**Echinoderm microtubule-associated protein-like 1 (Eml1), Rattus norvegicus**

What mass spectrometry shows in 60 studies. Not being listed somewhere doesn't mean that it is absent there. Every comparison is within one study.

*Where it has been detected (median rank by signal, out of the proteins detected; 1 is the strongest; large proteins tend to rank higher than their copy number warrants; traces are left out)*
cerebellar white matter [no. 570 of 4900 (1 study)]
spinal cord [no. 670 of 5500 (4 studies, 340 to 980)]
lateral septum [no. 620 of 3800 (1 study)]
trigeminal ganglion [no. 830 of 4800 (1 study)]
left ventricle [no. 940 of 5400 (1 study)]
glomerulus [no. 1000 of 6200 (1 study)]
right ventricle [no. 980 of 5300 (1 study)]
lung [no. 1000 of 5100 (3 studies, 630 to 1200)]
heart left ventricle [no. 870 of 3300 (4 studies, 340 to 1700)]
left atrium [no. 1200 of 5600 (1 study)]
skeletal muscle [no. 790 of 2600 (2 studies, 490 to 1100)]
right atrium [no. 1200 of 5700 (1 study)]
heart [no. 1100 of 4000 (11 studies, middle half 840 to 1200)]
cortical neurons [no. 1000 of 3300 (2 studies, 140 to 1900)]
cerebellum molecular layer [no. 1300 of 5100 (1 study)]
cardiomyocytes [no. 1400 of 5500 (1 study)]
submandibular gland [no. 1300 of 4700 (1 study)]
kidney tubules [no. 1500 of 5900 (1 study)]
nucleus accumbens [no. 1700 of 5900 (2 studies, 1500 to 2000)]
heart ventricle [no. 1100 of 2100 (1 study)]
spleen [no. 1300 of 2600 (1 study)]
colon [no. 1100 of 1800 (1 study)]
muscle [no. 1000 of 1400 (1 study)]
neurointermediate lobe of pituitary [no. 2300 of 7400 (2 studies, 1900 to 2600)]
hippocampus [no. 1800 of 4400 (7 studies, 1100 to 3200)]
kidney [no. 2400 of 6200 (4 studies, 1800 to 3300)]
medial prefrontal cortex [no. 2000 of 4500 (1 study)]
brain [no. 1800 of 3300 (7 studies, 1100 to 2500)]
heart primordium [no. 2700 of 7200 (1 study)]
frontal cortex [no. 2400 of 5800 (2 studies, 2200 to 2600)]
testis [no. 1700 of 2900 (3 studies, 1300 to 2700)]
oligodendrocyte precursor cells [no. 2000 of 3400 (1 study)]
neocortex [no. 2000 of 3300 (1 study)]
bone marrow mesenchymal stromal cells [no. 3100 of 7300 (1 study)]
prostate [no. 2300 of 3900 (1 study)]
medial amygdala [no. 2700 of 4500 (1 study)]
primitive heart tube [no. 3500 of 7100 (1 study)]
liver [no. 3300 of 5000 (2 studies, 1800 to 4800)]
INS-1E cells [no. 5800 of 10000 (1 study)]

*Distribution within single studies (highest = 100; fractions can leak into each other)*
skeletal muscle 100, lung 70, brain 43, heart 40, down to liver 8
skeletal muscle 100, lung 89, testis 30, kidney 20
tumor cell spheroids 100, angiotumoroids 48, microvascular fragment spheroids 44

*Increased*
rat primary oligodendrocyte precursor cells differentiated into oligodendrocytes in culture for 72 h after siRNA electroporation; Fbxw7 siRNA knockdown vs non-targeting control siRNA: 1.3x (n=5)

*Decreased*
angiotumoroids of primary rat breast tumor cells co-cultured with adipose-derived microvascular fragments in low-attachment culture vs spheroids of primary rat breast tumor cells grown in low-attachment culture; angiotumoroid (tumor cells plus microvascular fragments) vs tumor cell spheroid: 2x (n=4)
colon tissue of rats; TNBS-induced ulcerative colitis vs untreated control: 1.8x (n=3)
colonic epithelial cells isolated from male Wistar Munich rats; bile acid diet (1% w/w, 10 days) vs control diet: 1.4x (n=5)
hippocampus of 8.5-month-old male rats; NHE6 knockout vs wild type: 1.4x (n=7)
membrane-enriched fraction of rat L6 myoblast cell line differentiated into myotubes; 3 days of differentiation vs undifferentiated myoblasts: 1.4x (n=3)
membrane-enriched fraction of rat L6 myoblast cell line differentiated into myotubes; 7-day myotubes vs undifferentiated myoblasts: 1.5x (n=3)

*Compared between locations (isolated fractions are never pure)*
Rattus norvegicus INS-1E cells; membrane fraction vs total lysate: 1.6x higher (n=3)
Rattus norvegicus; kidney vs lung: 5.7x lower (n=8, technical repeats)
Rattus norvegicus; liver vs brain: 5.4x lower (n=8, technical repeats)
Rattus norvegicus; lung vs kidney: 4.2x higher (n=4)
Rattus norvegicus; skeletal muscle vs heart: 3x higher (n=8, technical repeats)
Rattus norvegicus; leg muscle vs kidney: 5.6x higher (n=4)
Rattus norvegicus; testis vs kidney: 1.6x higher (n=4)